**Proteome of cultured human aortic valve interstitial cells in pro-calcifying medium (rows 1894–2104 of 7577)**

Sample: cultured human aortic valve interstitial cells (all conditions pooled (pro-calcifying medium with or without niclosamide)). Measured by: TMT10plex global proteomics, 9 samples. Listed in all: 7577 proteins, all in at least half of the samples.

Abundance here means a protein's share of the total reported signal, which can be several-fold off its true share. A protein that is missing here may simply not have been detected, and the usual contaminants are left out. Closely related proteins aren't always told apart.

• MRPS35 – Small ribosomal subunit protein mS35  72 ppm
• SEMA5A – Semaphorin-5A  72 ppm
• NDUFA11 – NADH dehydrogenase [ubiquinone] 1 alpha subcomplex subunit 11  72 ppm
• APOOL – MICOS complex subunit MIC27  72 ppm
• SF1 – Splicing factor 1  72 ppm
• SNW1 – SNW domain-containing protein 1  72 ppm
• CCDC6 – Coiled-coil domain-containing protein 6  72 ppm
• FKBP8 – Peptidyl-prolyl cis-trans isomerase FKBP8  72 ppm
• TMF1 – TATA element modulatory factor  72 ppm
• CDC73 – Parafibromin  72 ppm
• TMED4 – Transmembrane emp24 domain-containing protein 4  72 ppm
• ANKRD35 – Ankyrin repeat domain-containing protein 35  72 ppm
• SLC30A1 – Proton-coupled zinc antiporter SLC30A1  71 ppm
• FKBP2 – Peptidyl-prolyl cis-trans isomerase FKBP2  71 ppm
• CRELD1 – Protein disulfide isomerase CRELD1  71 ppm
• TXNDC17 – Thioredoxin domain-containing protein 17  71 ppm
• AARS2 – Alanine--tRNA ligase, mitochondrial  71 ppm
• CISD2 – CDGSH iron-sulfur domain-containing protein 2  71 ppm
• DDX24 – ATP-dependent RNA helicase DDX24  71 ppm
• H1-10 – Histone H1.10  71 ppm
• EFR3A – Protein EFR3 homolog A  71 ppm
• TIMP2 – Metalloproteinase inhibitor 2  71 ppm
• FAM136A – Protein FAM136A  71 ppm
• LIG3 – DNA ligase 3  71 ppm
• PREP – Prolyl endopeptidase  71 ppm
• RANBP1 – Ran-specific GTPase-activating protein  71 ppm
• TM9SF1 – Transmembrane 9 superfamily member 1  71 ppm
• RBM26 – RNA-binding protein 26  71 ppm
• MRPL41 – Large ribosomal subunit protein mL41  71 ppm
• ALDH1A3 – Retinaldehyde dehydrogenase 3  71 ppm
• CDK12 – Cyclin-dependent kinase 12  71 ppm
• NAGLU – Alpha-N-acetylglucosaminidase  71 ppm
• SLC15A4 – Solute carrier family 15 member 4  71 ppm
• YARS2 – Tyrosine--tRNA ligase, mitochondrial  71 ppm
• CHP1 – Calcineurin B homologous protein 1  71 ppm
• STX5 – Syntaxin-5  71 ppm
• RBM28 – RNA-binding protein 28  70 ppm
• UFD1 – Ubiquitin recognition factor in ER-associated degradation protein 1  70 ppm
• SLC4A7 – Sodium bicarbonate cotransporter 3  70 ppm
• M6PR – Cation-dependent mannose-6-phosphate receptor  70 ppm
• MRPS23 – Small ribosomal subunit protein mS23  70 ppm
• GOT1 – Aspartate aminotransferase, cytoplasmic  70 ppm
• SAMHD1 – Deoxynucleoside triphosphate triphosphohydrolase SAMHD1  70 ppm
• RAB8B – Ras-related protein Rab-8B  70 ppm
• MPC1 – Mitochondrial pyruvate carrier 1  70 ppm
• ADPGK – ADP-dependent glucokinase  70 ppm
• PPP1R12C – Protein phosphatase 1 regulatory subunit 12C  70 ppm
• NASP – Nuclear autoantigenic sperm protein  70 ppm
• SCRIB – Protein scribble homolog  70 ppm
• VPS35L – VPS35 endosomal protein-sorting factor-like  70 ppm
• SRP9 – Signal recognition particle 9 kDa protein  70 ppm
• RABGAP1 – Rab GTPase-activating protein 1  70 ppm
• CRK – Adapter molecule crk  69 ppm
• SLC25A4 – ADP/ATP translocase 1  69 ppm
• NUCKS1 – Nuclear ubiquitous casein and cyclin-dependent kinase substrate 1  69 ppm
• AKT1 – RAC-alpha serine/threonine-protein kinase  69 ppm
• LEMD3 – Inner nuclear membrane protein Man1  69 ppm
• NEDD8 – Ubiquitin-like protein NEDD8  69 ppm
• SFN – 14-3-3 protein sigma  69 ppm
• GNPAT – Dihydroxyacetone phosphate acyltransferase  69 ppm
• IDH3G – Isocitrate dehydrogenase [NAD] subunit gamma, mitochondrial  69 ppm
• SNRNP40 – U5 small nuclear ribonucleoprotein 40 kDa protein  69 ppm
• EXOC3 – Exocyst complex component 3  69 ppm
• CUL5 – Cullin-5  69 ppm
• ITGA1 – Integrin alpha-1  69 ppm
• PAPSS1 – Bifunctional 3'-phosphoadenosine 5'-phosphosulfate synthase 1  69 ppm
• MTIF2 – Translation initiation factor IF-2, mitochondrial  69 ppm
• VPS53 – Vacuolar protein sorting-associated protein 53 homolog  69 ppm
• GBP2 – Guanylate-binding protein 2  69 ppm
• MAN2A1 – Alpha-mannosidase 2  69 ppm
• MRPL46 – Large ribosomal subunit protein mL46  69 ppm
• DNAJC8 – DnaJ homolog subfamily C member 8  68 ppm
• MAIP1 – m-AAA protease-interacting protein 1, mitochondrial  68 ppm
• MAPK3 – Mitogen-activated protein kinase 3  68 ppm
• CROCC – Rootletin  68 ppm
• QSOX2 – Sulfhydryl oxidase 2  68 ppm
• SNX18 – Sorting nexin-18  68 ppm
• FAM114A2 – Protein FAM114A2  68 ppm
• SNU13 – NHP2-like protein 1  68 ppm
• NOP14 – Nucleolar protein 14  68 ppm
• COPS3 – COP9 signalosome complex subunit 3  68 ppm
• AGPAT3 – 1-acyl-sn-glycerol-3-phosphate acyltransferase gamma  68 ppm
• PRPF31 – U4/U6 small nuclear ribonucleoprotein Prp31  68 ppm
• MAD1L1 – Mitotic spindle assembly checkpoint protein MAD1  68 ppm
• UXS1 – UDP-glucuronic acid decarboxylase 1  68 ppm
• RAB9A – Ras-related protein Rab-9A  68 ppm
• LOXL3 – Lysyl oxidase homolog 3  68 ppm
• IFIT1 – Antiviral innate immune response effector IFIT1  68 ppm
• FBLIM1 – Filamin-binding LIM protein 1  68 ppm
• STRN – Striatin  68 ppm
• CLPP – ATP-dependent Clp protease proteolytic subunit, mitochondrial  68 ppm
• LAMA5 – Laminin subunit alpha-5  68 ppm
• NSUN2 – RNA cytosine C(5)-methyltransferase NSUN2  68 ppm
• GFM2 – Ribosome-releasing factor 2, mitochondrial  68 ppm
• COA3 – Cytochrome c oxidase assembly factor 3 homolog, mitochondrial  68 ppm
• CCDC88A – Girdin  68 ppm
• NRP1 – Neuropilin-1  68 ppm
• CNPY2 – Protein canopy homolog 2  68 ppm
• SLC39A7 – Zinc transporter SLC39A7  68 ppm
• CYB5A – Cytochrome b5  67 ppm
• CNPY3 – Protein canopy homolog 3  67 ppm
• DIAPH1 – Protein diaphanous homolog 1  67 ppm
• SUPT6H – Transcription elongation factor SPT6  67 ppm
• GLRX3 – Glutaredoxin-3  67 ppm
• RPL36A – Large ribosomal subunit protein eL42  67 ppm
• ERGIC3 – Endoplasmic reticulum-Golgi intermediate compartment protein 3  67 ppm
• PLSCR4 – Phospholipid scramblase 4  67 ppm
• GDE1 – Glycerophosphodiester phosphodiesterase 1  67 ppm
• SUN1 – SUN domain-containing protein 1  67 ppm
• MIA2 – Melanoma inhibitory activity protein 2  67 ppm
• RPF2 – Ribosome production factor 2 homolog  67 ppm
• UTP20 – Small subunit processome component 20 homolog  67 ppm
• WDR3 – WD repeat-containing protein 3  67 ppm
• TBCA – Tubulin-specific chaperone A  67 ppm
• CUL3 – Cullin-3  67 ppm
• SCYL1 – N-terminal kinase-like protein  67 ppm
• CAPZA2 – F-actin-capping protein subunit alpha-2  67 ppm
• ABHD16A – Phosphatidylserine lipase ABHD16A  67 ppm
• TFG – Protein TFG  66 ppm
• SNRPB2 – U2 small nuclear ribonucleoprotein B''  66 ppm
• LNPK – Endoplasmic reticulum junction formation protein lunapark  66 ppm
• ABAT – 4-aminobutyrate aminotransferase, mitochondrial  66 ppm
• DLG5 – Disks large homolog 5  66 ppm
• GRB2 – Growth factor receptor-bound protein 2  66 ppm
• MFF – Mitochondrial fission factor  66 ppm
• WDR18 – WD repeat-containing protein 18  66 ppm
• TMX2 – Thioredoxin-related transmembrane protein 2  66 ppm
• IGF2BP3 – Insulin-like growth factor 2 mRNA-binding protein 3  66 ppm
• EIF2B1 – Translation initiation factor eIF2B subunit alpha  66 ppm
• CSNK2A2 – Casein kinase II subunit alpha'  66 ppm
• MTHFD2 – Bifunctional methylenetetrahydrofolate dehydrogenase/cyclohydrolase, mitochondrial  66 ppm
• WDR44 – WD repeat-containing protein 44  66 ppm
• CAP2 – Adenylyl cyclase-associated protein 2  66 ppm
• FXR2 – RNA-binding protein FXR2  66 ppm
• NAXE – NAD(P)H-hydrate epimerase  66 ppm
• LCLAT1 – Lysocardiolipin acyltransferase 1  66 ppm
• LARS2 – Leucine--tRNA ligase, mitochondrial  66 ppm
• PPP6C – Serine/threonine-protein phosphatase 6 catalytic subunit  66 ppm
• STX8 – Syntaxin-8  66 ppm
• DAPK1 – Death-associated protein kinase 1  66 ppm
• TM9SF2 – Transmembrane 9 superfamily member 2  65 ppm
• KIF13A – Kinesin-like protein KIF13A  65 ppm
• PTMS – Parathymosin  65 ppm
• FUCA1 – Tissue alpha-L-fucosidase  65 ppm
• RP2 – Protein XRP2  65 ppm
• PFDN1 – Prefoldin subunit 1  65 ppm
• RUSF1 – RUS family member 1  65 ppm
• POLDIP2 – Polymerase delta-interacting protein 2  65 ppm
• CHMP4A – Charged multivesicular body protein 4a  65 ppm
• GLOD4 – Glyoxalase domain-containing protein 4  65 ppm
• MTOR – Serine/threonine-protein kinase mTOR  65 ppm
• NUFIP2 – FMR1-interacting protein NUFIP2  65 ppm
• NENF – Neudesin  65 ppm
• FDPS – Farnesyl pyrophosphate synthase  65 ppm
• SMPD4 – Sphingomyelin phosphodiesterase 4  65 ppm
• MRPL45 – Large ribosomal subunit protein mL45  65 ppm
• RTN3 – Reticulon-3  65 ppm
• PTRH2 – Peptidyl-tRNA hydrolase 2, mitochondrial  65 ppm
• SUPV3L1 – ATP-dependent RNA helicase SUPV3L1, mitochondrial  65 ppm
• TXNL1 – Thioredoxin-like protein 1  65 ppm
• PDGFRB – Platelet-derived growth factor receptor beta  64 ppm
• TAOK1 – Serine/threonine-protein kinase TAO1  64 ppm
• SIPA1L1 – Signal-induced proliferation-associated 1-like protein 1  64 ppm
• DHRS7 – Dehydrogenase/reductase SDR family member 7  64 ppm
• CMPK1 – UMP-CMP kinase  64 ppm
• CYBRD1 – Plasma membrane ascorbate-dependent reductase CYBRD1  64 ppm
• PALMD – Palmdelphin  64 ppm
• CSTB – Cystatin-B  64 ppm
• ME3 – NADP-dependent malic enzyme, mitochondrial  64 ppm
• TOR1B – Torsin-1B  64 ppm
• MRPS12 – Small ribosomal subunit protein uS12m  64 ppm
• MRPL44 – Large ribosomal subunit protein mL44  64 ppm
• CHPF2 – Chondroitin sulfate glucuronyltransferase  64 ppm
• GPAA1 – GPI-anchor transamidase component GPAA1  64 ppm
• HTRA1 – Serine protease HTRA1  64 ppm
• NDUFB7 – NADH dehydrogenase [ubiquinone] 1 beta subcomplex subunit 7  64 ppm
• PSMA5 – Proteasome subunit alpha type-5  64 ppm
• PLEKHO2 – Pleckstrin homology domain-containing family O member 2  64 ppm
• MAN2B2 – Epididymis-specific alpha-mannosidase  64 ppm
• MINPP1 – Multiple inositol polyphosphate phosphatase 1  64 ppm
• SRSF3 – Serine/arginine-rich splicing factor 3  64 ppm
• PDK3 – [Pyruvate dehydrogenase (acetyl-transferring)] kinase isozyme 3, mitochondrial  64 ppm
• MFAP1 – Microfibrillar-associated protein 1  63 ppm
• ACOX2 – Peroxisomal acyl-coenzyme A oxidase 2  63 ppm
• FERMT3 – Fermitin family homolog 3  63 ppm
• CCDC127 – Coiled-coil domain-containing protein 127  63 ppm
• TOR1AIP2 – Torsin-1A-interacting protein 2  63 ppm
• UBE2Z – Ubiquitin-conjugating enzyme E2 Z  63 ppm
• WBP2 – WW domain-binding protein 2  63 ppm
• NAA50 – N-alpha-acetyltransferase 50  63 ppm
• POLR2A – DNA-directed RNA polymerase II subunit RPB1  63 ppm
• CALCOCO2 – Calcium-binding and coiled-coil domain-containing protein 2  63 ppm
• MTARC2 – Mitochondrial amidoxime reducing component 2  63 ppm
• PI4KA – Phosphatidylinositol 4-kinase alpha  63 ppm
• ALG5 – Dolichyl-phosphate beta-glucosyltransferase  63 ppm
• ANKIB1 – Ankyrin repeat and IBR domain-containing protein 1  62 ppm
• HINT1 – Adenosine 5'-monophosphoramidase HINT1  62 ppm
• SLC16A1 – Monocarboxylate transporter 1  62 ppm
• NUP160 – Nuclear pore complex protein Nup160  62 ppm
• ACYP2 – Acylphosphatase-2  62 ppm
• TRIP12 – E3 ubiquitin-protein ligase TRIP12  62 ppm
• FUNDC2 – FUN14 domain-containing protein 2  62 ppm
• PRKRA – Interferon-inducible double-stranded RNA-dependent protein kinase activator A  62 ppm
• MCEE – Methylmalonyl-CoA epimerase, mitochondrial  62 ppm
• GOLGA1 – Golgin subfamily A member 1  62 ppm
• DDX6 – Probable ATP-dependent RNA helicase DDX6  62 ppm
• ACOX1 – Peroxisomal acyl-coenzyme A oxidase 1  62 ppm
• TBC1D2B – TBC1 domain family member 2B  62 ppm
• CCAR1 – Cell division cycle and apoptosis regulator protein 1  62 ppm
• TUBA4A – Tubulin alpha-4A chain  62 ppm
• NCOA5 – Nuclear receptor coactivator 5  62 ppm